Title: Protein abundance in untreated human NCI-H292 lung carcinoma cells (rows 1–209 of 1674)

NCI-H292 is a human lung mucoepidermoid carcinoma cell line that expresses the epidermal growth factor receptor (EGFR). These untreated cells serve as the baseline in a study of folate receptor-targeting chimeras, which are antibody conjugates that use folate receptor alpha to carry surface proteins such as EGFR into lysosomes for degradation. Cells were lysed in a Triton X-100 buffer, and the cleared supernatant was analysed.

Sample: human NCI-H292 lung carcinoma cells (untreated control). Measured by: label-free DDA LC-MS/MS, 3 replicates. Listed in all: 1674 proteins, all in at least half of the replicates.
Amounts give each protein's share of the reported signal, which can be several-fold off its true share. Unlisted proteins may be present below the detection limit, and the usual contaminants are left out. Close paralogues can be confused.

{"Symbol": "GAPDH", "Name": "Glyceraldehyde-3-phosphate dehydrogenase", "Share (%)": 5.3}
{"Symbol": "KRT7", "Name": "Keratin, type II cytoskeletal 7", "Share (%)": 2.2}
{"Symbol": "ACTB/ACTG1", "Name": "Actin, cytoplasmic 1", "Share (%)": 2.1}
{"Symbol": "PKM", "Name": "Pyruvate kinase PKM", "Share (%)": 2}
{"Symbol": "SLC3A2", "Name": "Amino acid transporter heavy chain SLC3A2", "Share (%)": 1.8}
{"Symbol": "ANXA2", "Name": "Annexin A2", "Share (%)": 1.8}
{"Symbol": "PPIA", "Name": "Peptidyl-prolyl cis-trans isomerase A", "Share (%)": 1.1}
{"Symbol": "PLEC", "Name": "Plectin", "Share (%)": 1.1}
{"Symbol": "ALDOA", "Name": "Fructose-bisphosphate aldolase A", "Share (%)": 0.98}
{"Symbol": "FLNA", "Name": "Filamin-A", "Share (%)": 0.95}
{"Symbol": "KRT8", "Name": "Keratin, type II cytoskeletal 8", "Share (%)": 0.88}
{"Symbol": "HSP90AB1", "Name": "Heat shock protein HSP 90-beta", "Share (%)": 0.87}
{"Symbol": "AHNAK", "Name": "Neuroblast differentiation-associated protein AHNAK", "Share (%)": 0.86}
{"Symbol": "LDHA", "Name": "L-lactate dehydrogenase A chain", "Share (%)": 0.82}
{"Symbol": "ATP5F1B", "Name": "ATP synthase F(1) complex subunit beta, mitochondrial", "Share (%)": 0.81}
{"Symbol": "EEF2", "Name": "Elongation factor 2", "Share (%)": 0.8}
{"Symbol": "TGM2", "Name": "Protein-glutamine gamma-glutamyltransferase 2", "Share (%)": 0.76}
{"Symbol": "FASN", "Name": "Fatty acid synthase", "Share (%)": 0.76}
{"Symbol": "EEF1A1", "Name": "Elongation factor 1-alpha 1", "Share (%)": 0.64}
{"Symbol": "HSP90AA1", "Name": "Heat shock protein HSP 90-alpha", "Share (%)": 0.64}
{"Symbol": "TAGLN2", "Name": "Transgelin-2", "Share (%)": 0.63}
{"Symbol": "HSPD1", "Name": "60 kDa heat shock protein, mitochondrial", "Share (%)": 0.62}
{"Symbol": "HSPA8", "Name": "Heat shock cognate 71 kDa protein", "Share (%)": 0.59}
{"Symbol": "PFN1", "Name": "Profilin-1", "Share (%)": 0.58}
{"Symbol": "MYH9", "Name": "Myosin-9", "Share (%)": 0.56}
{"Symbol": "YWHAZ", "Name": "14-3-3 protein zeta/delta", "Share (%)": 0.54}
{"Symbol": "ATP5F1A", "Name": "ATP synthase F(1) complex subunit alpha, mitochondrial", "Share (%)": 0.53}
{"Symbol": "TPI1", "Name": "Triosephosphate isomerase", "Share (%)": 0.52}
{"Symbol": "FLNB", "Name": "Filamin-B", "Share (%)": 0.5}
{"Symbol": "KRT18", "Name": "Keratin, type I cytoskeletal 18", "Share (%)": 0.5}
{"Symbol": "GSTP1", "Name": "Glutathione S-transferase P", "Share (%)": 0.49}
{"Symbol": "HSPA1A/HSPA1B", "Name": "Heat shock 70 kDa protein 1A", "Share (%)": 0.49}
{"Symbol": "HNRNPK", "Name": "Heterogeneous nuclear ribonucleoprotein K", "Share (%)": 0.48}
{"Symbol": "PDIA3", "Name": "Protein disulfide-isomerase A3", "Share (%)": 0.48}
{"Symbol": "MYOF", "Name": "Myoferlin", "Share (%)": 0.48}
{"Symbol": "S100A11", "Name": "Protein S100-A11", "Share (%)": 0.45}
{"Symbol": "HSP90B1", "Name": "Endoplasmin", "Share (%)": 0.43}
{"Symbol": "TUBB", "Name": "Tubulin beta chain", "Share (%)": 0.43}
{"Symbol": "LDHB", "Name": "L-lactate dehydrogenase B chain", "Share (%)": 0.42}
{"Symbol": "NPM1", "Name": "Nucleophosmin", "Share (%)": 0.41}
{"Symbol": "HSPA5", "Name": "Endoplasmic reticulum chaperone BiP", "Share (%)": 0.4}
{"Symbol": "RPS3", "Name": "Small ribosomal subunit protein uS3", "Share (%)": 0.4}
{"Symbol": "MDH2", "Name": "Malate dehydrogenase, mitochondrial", "Share (%)": 0.4}
{"Symbol": "IQGAP1", "Name": "Ras GTPase-activating-like protein IQGAP1", "Share (%)": 0.39}
{"Symbol": "CLTC", "Name": "Clathrin heavy chain 1", "Share (%)": 0.38}
{"Symbol": "PRDX1", "Name": "Peroxiredoxin-1", "Share (%)": 0.38}
{"Symbol": "PRDX5", "Name": "Peroxiredoxin-5, mitochondrial", "Share (%)": 0.38}
{"Symbol": "HSPA9", "Name": "Stress-70 protein, mitochondrial", "Share (%)": 0.38}
{"Symbol": "NCL", "Name": "Nucleolin", "Share (%)": 0.38}
{"Symbol": "TKT", "Name": "Transketolase", "Share (%)": 0.37}
{"Symbol": "PLS3", "Name": "Plastin-3", "Share (%)": 0.36}
{"Symbol": "ANXA1", "Name": "Annexin A1", "Share (%)": 0.35}
{"Symbol": "PRDX6", "Name": "Peroxiredoxin-6", "Share (%)": 0.33}
{"Symbol": "RPSA", "Name": "Small ribosomal subunit protein uS2", "Share (%)": 0.31}
{"Symbol": "CAPN1", "Name": "Calpain-1 catalytic subunit", "Share (%)": 0.31}
{"Symbol": "TLN1", "Name": "Talin-1", "Share (%)": 0.31}
{"Symbol": "ENO1", "Name": "Alpha-enolase", "Share (%)": 0.31}
{"Symbol": "HNRNPU", "Name": "Heterogeneous nuclear ribonucleoprotein U", "Share (%)": 0.3}
{"Symbol": "UBA1", "Name": "Ubiquitin-like modifier-activating enzyme 1", "Share (%)": 0.3}
{"Symbol": "SLC7A5", "Name": "Large neutral amino acids transporter small subunit 1", "Share (%)": 0.29}
{"Symbol": "RACK1", "Name": "Small ribosomal subunit protein RACK1", "Share (%)": 0.29}
{"Symbol": "CTNND1", "Name": "Catenin delta-1", "Share (%)": 0.28}
{"Symbol": "DHX9", "Name": "ATP-dependent RNA helicase A", "Share (%)": 0.28}
{"Symbol": "RAN", "Name": "GTP-binding nuclear protein Ran", "Share (%)": 0.27}
{"Symbol": "ATP1A1", "Name": "Sodium/potassium-transporting ATPase subunit alpha-1", "Share (%)": 0.27}
{"Symbol": "TUFM", "Name": "Elongation factor Tu, mitochondrial", "Share (%)": 0.27}
{"Symbol": "FSCN1", "Name": "Fascin", "Share (%)": 0.27}
{"Symbol": "RPL4", "Name": "Large ribosomal subunit protein uL4", "Share (%)": 0.27}
{"Symbol": "EEF1G", "Name": "Elongation factor 1-gamma", "Share (%)": 0.27}
{"Symbol": "GPI", "Name": "Glucose-6-phosphate isomerase", "Share (%)": 0.27}
{"Symbol": "PGK1", "Name": "Phosphoglycerate kinase 1", "Share (%)": 0.26}
{"Symbol": "HNRNPM", "Name": "Heterogeneous nuclear ribonucleoprotein M", "Share (%)": 0.25}
{"Symbol": "LMNA", "Name": "Prelamin-A/C", "Share (%)": 0.25}
{"Symbol": "RPS8", "Name": "Small ribosomal subunit protein eS8", "Share (%)": 0.25}
{"Symbol": "RPL6", "Name": "Large ribosomal subunit protein eL6", "Share (%)": 0.25}
{"Symbol": "DYNC1H1", "Name": "Cytoplasmic dynein 1 heavy chain 1", "Share (%)": 0.25}
{"Symbol": "PDIA6", "Name": "Protein disulfide-isomerase A6", "Share (%)": 0.24}
{"Symbol": "RNH1", "Name": "Ribonuclease inhibitor", "Share (%)": 0.24}
{"Symbol": "YWHAE", "Name": "14-3-3 protein epsilon", "Share (%)": 0.24}
{"Symbol": "RPS4X", "Name": "Small ribosomal subunit protein eS4, X isoform", "Share (%)": 0.24}
{"Symbol": "PEBP1", "Name": "Phosphatidylethanolamine-binding protein 1", "Share (%)": 0.23}
{"Symbol": "RPL18", "Name": "Large ribosomal subunit protein eL18", "Share (%)": 0.23}
{"Symbol": "VCP", "Name": "Transitional endoplasmic reticulum ATPase", "Share (%)": 0.23}
{"Symbol": "RPL30", "Name": "Large ribosomal subunit protein eL30", "Share (%)": 0.22}
{"Symbol": "PCBP2", "Name": "Poly(rC)-binding protein 2", "Share (%)": 0.22}
{"Symbol": "DSP", "Name": "Desmoplakin", "Share (%)": 0.22}
{"Symbol": "RPS3A", "Name": "Small ribosomal subunit protein eS1", "Share (%)": 0.22}
{"Symbol": "CALR", "Name": "Calreticulin", "Share (%)": 0.21}
{"Symbol": "LRPPRC", "Name": "Leucine-rich PPR motif-containing protein, mitochondrial", "Share (%)": 0.21}
{"Symbol": "KRT19", "Name": "Keratin, type I cytoskeletal 19", "Share (%)": 0.21}
{"Symbol": "ANXA3", "Name": "Annexin A3", "Share (%)": 0.21}
{"Symbol": "MDH1", "Name": "Malate dehydrogenase, cytoplasmic", "Share (%)": 0.21}
{"Symbol": "CTNNA1", "Name": "Catenin alpha-1", "Share (%)": 0.2}
{"Symbol": "RPS6", "Name": "Small ribosomal subunit protein eS6", "Share (%)": 0.2}
{"Symbol": "KPNB1", "Name": "Importin subunit beta-1", "Share (%)": 0.2}
{"Symbol": "CAND1", "Name": "Cullin-associated NEDD8-dissociated protein 1", "Share (%)": 0.19}
{"Symbol": "RPLP1", "Name": "Large ribosomal subunit protein P1", "Share (%)": 0.19}
{"Symbol": "SFPQ", "Name": "Splicing factor, proline- and glutamine-rich", "Share (%)": 0.19}
{"Symbol": "HNRNPA2B1", "Name": "Heterogeneous nuclear ribonucleoproteins A2/B1", "Share (%)": 0.19}
{"Symbol": "TARS1", "Name": "Threonine--tRNA ligase 1, cytoplasmic", "Share (%)": 0.19}
{"Symbol": "YWHAQ", "Name": "14-3-3 protein theta", "Share (%)": 0.19}
{"Symbol": "CFL1", "Name": "Cofilin-1", "Share (%)": 0.19}
{"Symbol": "RPL8", "Name": "Large ribosomal subunit protein uL2", "Share (%)": 0.18}
{"Symbol": "RPL7A", "Name": "Large ribosomal subunit protein eL8", "Share (%)": 0.18}
{"Symbol": "GANAB", "Name": "Neutral alpha-glucosidase AB", "Share (%)": 0.18}
{"Symbol": "RPL13", "Name": "Large ribosomal subunit protein eL13", "Share (%)": 0.18}
{"Symbol": "TUBA1C", "Name": "Tubulin alpha-1C chain", "Share (%)": 0.18}
{"Symbol": "PCBP1", "Name": "Poly(rC)-binding protein 1", "Share (%)": 0.18}
{"Symbol": "CLIC1", "Name": "Chloride intracellular channel protein 1", "Share (%)": 0.18}
{"Symbol": "RPS2", "Name": "Small ribosomal subunit protein uS5", "Share (%)": 0.18}
{"Symbol": "RPL14", "Name": "Large ribosomal subunit protein eL14", "Share (%)": 0.17}
{"Symbol": "RPL7", "Name": "Large ribosomal subunit protein uL30", "Share (%)": 0.17}
{"Symbol": "YWHAB", "Name": "14-3-3 protein beta/alpha", "Share (%)": 0.17}
{"Symbol": "ALDH7A1", "Name": "Alpha-aminoadipic semialdehyde dehydrogenase", "Share (%)": 0.17}
{"Symbol": "RPL27A", "Name": "Large ribosomal subunit protein uL15", "Share (%)": 0.17}
{"Symbol": "RPS18", "Name": "Small ribosomal subunit protein uS13", "Share (%)": 0.17}
{"Symbol": "HSPB1", "Name": "Heat shock protein beta-1", "Share (%)": 0.17}
{"Symbol": "RPL31", "Name": "Large ribosomal subunit protein eL31", "Share (%)": 0.17}
{"Symbol": "RPL12", "Name": "Large ribosomal subunit protein uL11", "Share (%)": 0.16}
{"Symbol": "PPIB", "Name": "Peptidyl-prolyl cis-trans isomerase B", "Share (%)": 0.16}
{"Symbol": "GDI2", "Name": "Rab GDP dissociation inhibitor beta", "Share (%)": 0.16}
{"Symbol": "MTHFD1", "Name": "C-1-tetrahydrofolate synthase, cytoplasmic", "Share (%)": 0.16}
{"Symbol": "HSPA4", "Name": "Heat shock 70 kDa protein 4", "Share (%)": 0.16}
{"Symbol": "SERPINH1", "Name": "Serpin H1", "Share (%)": 0.16}
{"Symbol": "RPS7", "Name": "Small ribosomal subunit protein eS7", "Share (%)": 0.15}
{"Symbol": "PRKDC", "Name": "DNA-dependent protein kinase catalytic subunit", "Share (%)": 0.15}
{"Symbol": "KHSRP", "Name": "Far upstream element-binding protein 2", "Share (%)": 0.15}
{"Symbol": "TRIM28", "Name": "Transcription intermediary factor 1-beta", "Share (%)": 0.15}
{"Symbol": "PGAM1", "Name": "Phosphoglycerate mutase 1", "Share (%)": 0.15}
{"Symbol": "SDHA", "Name": "Succinate dehydrogenase [ubiquinone] flavoprotein subunit, mitochondrial", "Share (%)": 0.15}
{"Symbol": "P4HB", "Name": "Protein disulfide-isomerase", "Share (%)": 0.15}
{"Symbol": "HADHA", "Name": "Trifunctional enzyme subunit alpha, mitochondrial", "Share (%)": 0.15}
{"Symbol": "RPS14", "Name": "Small ribosomal subunit protein uS11", "Share (%)": 0.15}
{"Symbol": "CSE1L", "Name": "Exportin-2", "Share (%)": 0.15}
{"Symbol": "CNDP2", "Name": "Cytosolic non-specific dipeptidase", "Share (%)": 0.15}
{"Symbol": "CTSD", "Name": "Cathepsin D", "Share (%)": 0.15}
{"Symbol": "SLC25A3", "Name": "Solute carrier family 25 member 3", "Share (%)": 0.15}
{"Symbol": "AHCY", "Name": "Adenosylhomocysteinase", "Share (%)": 0.15}
{"Symbol": "EIF5A", "Name": "Eukaryotic translation initiation factor 5A-1", "Share (%)": 0.15}
{"Symbol": "FUBP1", "Name": "Far upstream element-binding protein 1", "Share (%)": 0.15}
{"Symbol": "ATIC", "Name": "Bifunctional purine biosynthesis protein ATIC", "Share (%)": 0.15}
{"Symbol": "GOT2", "Name": "Aspartate aminotransferase, mitochondrial", "Share (%)": 0.15}
{"Symbol": "XRCC6", "Name": "X-ray repair cross-complementing protein 6", "Share (%)": 0.15}
{"Symbol": "PHB2", "Name": "Prohibitin-2", "Share (%)": 0.14}
{"Symbol": "RPS5", "Name": "Small ribosomal subunit protein uS7", "Share (%)": 0.14}
{"Symbol": "PGM1", "Name": "Phosphoglucomutase-1", "Share (%)": 0.14}
{"Symbol": "ACTBL2", "Name": "Beta-actin-like protein 2", "Share (%)": 0.14}
{"Symbol": "VCL", "Name": "Vinculin", "Share (%)": 0.14}
{"Symbol": "PA2G4", "Name": "Proliferation-associated protein 2G4", "Share (%)": 0.14}
{"Symbol": "SFN", "Name": "14-3-3 protein sigma", "Share (%)": 0.14}
{"Symbol": "CS", "Name": "Citrate synthase, mitochondrial", "Share (%)": 0.14}
{"Symbol": "SET", "Name": "Protein SET", "Share (%)": 0.14}
{"Symbol": "RPS9", "Name": "Small ribosomal subunit protein uS4", "Share (%)": 0.14}
{"Symbol": "RPS25", "Name": "Small ribosomal subunit protein eS25", "Share (%)": 0.14}
{"Symbol": "NUMA1", "Name": "Nuclear mitotic apparatus protein 1", "Share (%)": 0.14}
{"Symbol": "PDIA4", "Name": "Protein disulfide-isomerase A4", "Share (%)": 0.14}
{"Symbol": "TALDO1", "Name": "Transaldolase", "Share (%)": 0.14}
{"Symbol": "RAD23B", "Name": "UV excision repair protein RAD23 homolog B", "Share (%)": 0.13}
{"Symbol": "PFKP", "Name": "ATP-dependent 6-phosphofructokinase, platelet type", "Share (%)": 0.13}
{"Symbol": "PAICS", "Name": "Bifunctional phosphoribosylaminoimidazole carboxylase/phosphoribosylaminoimidazole succinocarboxamide synthetase", "Share (%)": 0.13}
{"Symbol": "EIF2S3", "Name": "Eukaryotic translation initiation factor 2 subunit 3", "Share (%)": 0.13}
{"Symbol": "RPL15", "Name": "Large ribosomal subunit protein eL15", "Share (%)": 0.13}
{"Symbol": "SND1", "Name": "Staphylococcal nuclease domain-containing protein 1", "Share (%)": 0.13}
{"Symbol": "S100A6", "Name": "Protein S100-A6", "Share (%)": 0.13}
{"Symbol": "HNRNPA1", "Name": "Heterogeneous nuclear ribonucleoprotein A1", "Share (%)": 0.13}
{"Symbol": "XRCC5", "Name": "X-ray repair cross-complementing protein 5", "Share (%)": 0.13}
{"Symbol": "EIF4G1", "Name": "Eukaryotic translation initiation factor 4 gamma 1", "Share (%)": 0.13}
{"Symbol": "RPL22", "Name": "Large ribosomal subunit protein eL22", "Share (%)": 0.13}
{"Symbol": "RPS27A", "Name": "Ubiquitin-ribosomal protein eS31 fusion protein", "Share (%)": 0.13}
{"Symbol": "RPN1", "Name": "Dolichyl-diphosphooligosaccharide--protein glycosyltransferase subunit 1", "Share (%)": 0.13}
{"Symbol": "RNPEP", "Name": "Aminopeptidase B", "Share (%)": 0.13}
{"Symbol": "PTBP1", "Name": "Polypyrimidine tract-binding protein 1", "Share (%)": 0.13}
{"Symbol": "COPA", "Name": "Coatomer subunit alpha", "Share (%)": 0.13}
{"Symbol": "EPS8L2", "Name": "Epidermal growth factor receptor kinase substrate 8-like protein 2", "Share (%)": 0.13}
{"Symbol": "PRDX2", "Name": "Peroxiredoxin-2", "Share (%)": 0.13}
{"Symbol": "TXN", "Name": "Thioredoxin", "Share (%)": 0.12}
{"Symbol": "STOM", "Name": "Stomatin", "Share (%)": 0.12}
{"Symbol": "ISYNA1", "Name": "Inositol-3-phosphate synthase 1", "Share (%)": 0.12}
{"Symbol": "G6PD", "Name": "Glucose-6-phosphate 1-dehydrogenase", "Share (%)": 0.12}
{"Symbol": "H1-4/H1-3/H1-2", "Name": "Histone H1.4", "Share (%)": 0.12}
{"Symbol": "CAP1", "Name": "Adenylyl cyclase-associated protein 1", "Share (%)": 0.12}
{"Symbol": "CCT8", "Name": "T-complex protein 1 subunit theta", "Share (%)": 0.12}
{"Symbol": "ACTN1", "Name": "Alpha-actinin-1", "Share (%)": 0.12}
{"Symbol": "EPRS1", "Name": "Bifunctional glutamate/proline--tRNA ligase", "Share (%)": 0.12}
{"Symbol": "CAPNS1", "Name": "Calpain small subunit 1", "Share (%)": 0.12}
{"Symbol": "EIF4A1", "Name": "Eukaryotic initiation factor 4A-I", "Share (%)": 0.12}
{"Symbol": "TUBA4A", "Name": "Tubulin alpha-4A chain", "Share (%)": 0.12}
{"Symbol": "SEPTIN9", "Name": "Septin-9", "Share (%)": 0.12}
{"Symbol": "SEPTIN2", "Name": "Septin-2", "Share (%)": 0.12}
{"Symbol": "TACSTD2", "Name": "Tumor-associated calcium signal transducer 2", "Share (%)": 0.12}
{"Symbol": "ACAT1", "Name": "Acetyl-CoA acetyltransferase, mitochondrial", "Share (%)": 0.12}
{"Symbol": "MYL6", "Name": "Myosin light polypeptide 6", "Share (%)": 0.11}
{"Symbol": "ANXA4", "Name": "Annexin A4", "Share (%)": 0.11}
{"Symbol": "STIP1", "Name": "Stress-induced-phosphoprotein 1", "Share (%)": 0.11}
{"Symbol": "HYOU1", "Name": "Hypoxia up-regulated protein 1", "Share (%)": 0.11}
{"Symbol": "UQCRC1", "Name": "Cytochrome b-c1 complex subunit 1, mitochondrial", "Share (%)": 0.11}
{"Symbol": "ILF3", "Name": "Interleukin enhancer-binding factor 3", "Share (%)": 0.11}
{"Symbol": "PRDX3", "Name": "Thioredoxin-dependent peroxide reductase, mitochondrial", "Share (%)": 0.11}
{"Symbol": "RPLP0", "Name": "Large ribosomal subunit protein uL10", "Share (%)": 0.11}
{"Symbol": "ANXA5", "Name": "Annexin A5", "Share (%)": 0.11}
{"Symbol": "CCT4", "Name": "T-complex protein 1 subunit delta", "Share (%)": 0.11}
{"Symbol": "ITGB4", "Name": "Integrin beta-4", "Share (%)": 0.11}
{"Symbol": "OAT", "Name": "Ornithine aminotransferase, mitochondrial", "Share (%)": 0.11}
{"Symbol": "RPS28", "Name": "Small ribosomal subunit protein eS28", "Share (%)": 0.11}
{"Symbol": "CCT3", "Name": "T-complex protein 1 subunit gamma", "Share (%)": 0.11}
{"Symbol": "JUP", "Name": "Junction plakoglobin", "Share (%)": 0.11}
{"Symbol": "ACTN4", "Name": "Alpha-actinin-4", "Share (%)": 0.11}
{"Symbol": "ANXA11", "Name": "Annexin A11", "Share (%)": 0.11}
{"Symbol": "TNKS1BP1", "Name": "182 kDa tankyrase-1-binding protein", "Share (%)": 0.11}

Glycolytic enzymes (GAPDH, PKM, ALDOA, LDHA, TPI1) rank near the top together with the simple-epithelial keratins KRT7, KRT8 and KRT18, as expected for a carcinoma line of epithelial origin. The amino acid transporter subunit SLC3A2 is also among the most abundant proteins. Because only the detergent-soluble supernatant was analysed, insoluble structures such as chromatin may be underrepresented.